Title: PLEOSDRAFT_1101734 (Tudor domain-containing protein), Pleurotus ostreatus

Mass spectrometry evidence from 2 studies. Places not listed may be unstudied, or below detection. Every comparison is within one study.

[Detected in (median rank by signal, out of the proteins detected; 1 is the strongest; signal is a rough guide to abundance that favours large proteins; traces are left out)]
* cultured cells — rank 2600 of 3900 (1 study)

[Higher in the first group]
* 70% glucose/30% xylose vs glucose only as carbon source, in Pleurotus ostreatus mycelium grown in submerged culture: 1.7x (n=2)
* 30% glucose/70% xylose vs glucose only as carbon source, in Pleurotus ostreatus mycelium grown in submerged culture: 2.1x (n=2)